**Calml4, Calmodulin-like protein 4, Rattus norvegicus [F7F9Q8]**

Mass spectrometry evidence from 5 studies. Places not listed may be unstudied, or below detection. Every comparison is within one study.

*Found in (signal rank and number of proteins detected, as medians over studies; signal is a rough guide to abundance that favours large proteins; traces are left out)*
- kidney	no. 1200 of 7300 (3 studies, 830 to 1200)
- kidney tubules	no. 1100 of 5900 (1 study)
- urine	no. 730 of 1900 (1 study)
- glomerulus	no. 2200 of 6200 (1 study)

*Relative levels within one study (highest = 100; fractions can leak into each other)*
- kidney 100

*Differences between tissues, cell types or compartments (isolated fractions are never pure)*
- cytoplasm vs total lysate [Rattus norvegicus INS-1E cells]: 2.8-fold higher (n=3)
- tubules vs glomeruli, after ex vivo perifusion [Rattus norvegicus]: 4.2-fold higher (n=3)
- lung vs kidney [Rattus norvegicus]: quantified only in kidney (n=4)
- testis vs kidney [Rattus norvegicus]: quantified only in kidney (n=4)